# PI 36:5

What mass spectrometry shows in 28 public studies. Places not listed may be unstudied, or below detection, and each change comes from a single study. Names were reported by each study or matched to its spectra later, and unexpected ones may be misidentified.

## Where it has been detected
liver (Mus musculus) — 5 studies
brain (Mus musculus) — 4 studies
cerebral cortex (Mus musculus) — 3 studies
head (Drosophila melanogaster) — 2 studies
kidney (Mus musculus) — 2 studies
skeletal muscle (Mus musculus) — 2 studies
small intestine (Mus musculus) — 2 studies
testis (Mus musculus) — 2 studies
basal ganglia (Mus musculus) — 2 studies
cerebellum (Mus musculus) — 2 studies
hippocampus (Mus musculus) — 2 studies
hypothalamus (Mus musculus) — 2 studies
medulla (Mus musculus) — 2 studies
midbrain (Mus musculus) — 2 studies
olfactory bulb (Mus musculus) — 2 studies
pons (Mus musculus) — 2 studies
thalamus (Mus musculus) — 2 studies
heart (Mus musculus) — 2 studies
eggs (Aedes albopictus) — 1 study
shoot (Arabidopsis thaliana) — 1 study
leaf (Arabidopsis thaliana) — 1 study
root (Arabidopsis thaliana) — 1 study
fruit (Fragaria x ananassa) — 1 study
whole body (Haemonchus contortus) — 1 study
HEK293 cells (Homo sapiens) — 1 study
blood plasma (Homo sapiens) — 1 study
BT-549 cells (Homo sapiens) — 1 study
BE(1)N cells (Homo sapiens) — 1 study
BE(2) cells (Homo sapiens) — 1 study
CHLA-122 cells (Homo sapiens) — 1 study
CHLA-136 cells (Homo sapiens) — 1 study
CHLA-15 cells (Homo sapiens) — 1 study
CHLA-20 cells (Homo sapiens) — 1 study
COG-N-144 cells (Homo sapiens) — 1 study
COG-N-145 cells (Homo sapiens) — 1 study
hepatocytes (Homo sapiens) — 1 study
C2C12 cells (Mus musculus) — 1 study
adrenal gland (Mus musculus) — 1 study
brown adipose tissue (Mus musculus) — 1 study
ear skin (Mus musculus) — 1 study
eye (Mus musculus) — 1 study
white adipose tissue (Mus musculus) — 1 study
epididymal adipose tissue (Mus musculus) — 1 study
RAW264.7 cells (Mus musculus) — 1 study
colon (Mus musculus) — 1 study
pancreas (Mus musculus) — 1 study
spleen (Mus musculus) — 1 study
stomach (Mus musculus) — 1 study
CH12 cells (Mus musculus) — 1 study
spinal cord (Mus musculus) — 1 study
blood serum (Mus musculus) — 1 study
Neuro2A cells (Mus musculus) — 1 study
blood plasma (Mus musculus) — 1 study
leaf (Ocimum basilicum) — 1 study
blood plasma (Rattus norvegicus) — 1 study
fruit (Solanum lycopersicum) — 1 study

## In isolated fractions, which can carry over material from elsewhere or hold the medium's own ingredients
RAW264.7 cells, dense microsomes (Mus musculus) — 1 study
RAW264.7 cells, mitochondria (Mus musculus) — 1 study
RAW264.7 cells, nucleus (Mus musculus) — 1 study
RAW264.7 cells, plasma membrane (Mus musculus) — 1 study

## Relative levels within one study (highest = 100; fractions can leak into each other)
Mus musculus: cerebellum 100, olfactory bulb 60, hypothalamus 52, thalamus 37, down to cerebral cortex 20

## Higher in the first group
Fads2 knockout vs wild type — brain of 8-10 week old male C57BL/6J mice — 9.7x (n=3)
Cre-positive (Myrf loss) vs Cre-negative, 12 weeks after tamoxifen — brain of Plp1-iCKO-Myrf mice — 1.5x (n=5)
Fads2 knockout vs wild type — brown adipose tissue of 8-10 week old male C57BL/6J mice — 7.3x (n=3)
eleostearic acid (25 µM, 8 h) vs vehicle, both with non-targeting siRNA — human BT-549 breast cancer cells — 6.1x (n=3)
eleostearic acid (25 µM, 8 h) vs vehicle, both with ACSL1 siRNA — human BT-549 breast cancer cells — 6.2x (n=3)
Fads2 knockout vs wild type — eye of 8-10 week old male C57BL/6J mice — 2.1x (n=3)
outer layer of 3D spheroid vs 2D monolayer — human HCT 116 colon carcinoma cells — 1.5x (n=4)
infarct region 3 h after ischemia/reperfusion vs sham control — left ventricle heart tissue of mice — 2.1x (n=6)
infarct region 24 h after ischemia/reperfusion vs sham control — left ventricle heart tissue of mice — 1.9x (n=6)
infarct region 3 days after ischemia/reperfusion vs sham control — left ventricle heart tissue of mice — 1.9x (n=6)
border region 3 days after ischemia/reperfusion vs sham control — left ventricle heart tissue of mice — 1.8x (n=6)
Fads2 knockout vs wild type — kidney of 8-10 week old male C57BL/6J mice — 3.8x (n=3)
Fads2 knockout vs wild type — liver of 8-10 week old male C57BL/6J mice — 6.7x (n=3)
ethanol binge (5 g/kg, 9 h) vs saline, fat-1 mice on a high-fat diet — liver of female fat-1 transgenic mice fed a high-fat diet — 3.8x (n=7)
high cholesterol/high fat diet vs normal diet, both wild type — thioglycollate-elicited peritoneal macrophages of male mice — 2x (n=9)
high cholesterol/high fat diet vs normal diet, both Ldlr knockout — thioglycollate-elicited peritoneal macrophages of male mice — 2.1x (n=9)
Fads2 knockout vs wild type — skeletal muscle of 8-10 week old male C57BL/6J mice — 1.8x (n=3)
Cre-positive (Myrf loss) vs Cre-negative, 12 weeks after tamoxifen — spinal cord of Plp1-iCKO-Myrf mice — 3.4x (n=5)
Fads2 knockout vs wild type — testis of 8-10 week old male C57BL/6J mice — 3.2x (n=3)

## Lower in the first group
4°C vs room temperature exposure for 6 h, fasted — plasma of adult male C57BL/6 mice fasted for 6 h — 1.7x (n=20)
Sob-AM2 chow vs control chow in Cre-positive mice, 18 weeks after tamoxifen — serum of Plp1-iCKO-Myrf mice — 13x (n=8)
Sob-AM2 chow vs control chow in Cre-positive mice, 12 weeks after tamoxifen — brain of Plp1-iCKO-Myrf mice — 2.2x (n=8)
high fat diet vs control diet, in CHCHD10 S55L heterozygous mice — heart of 75-day-old mice — 2.4x (n=8)

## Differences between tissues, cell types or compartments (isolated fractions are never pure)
cerebellum vs cerebral cortex — brain regions of 92-week-old wild-type C57BL/6N mice — 3.9x higher (n=16)
olfactory bulb vs cerebral cortex — brain regions of 92-week-old wild-type C57BL/6N mice — 2.6x higher (n=15)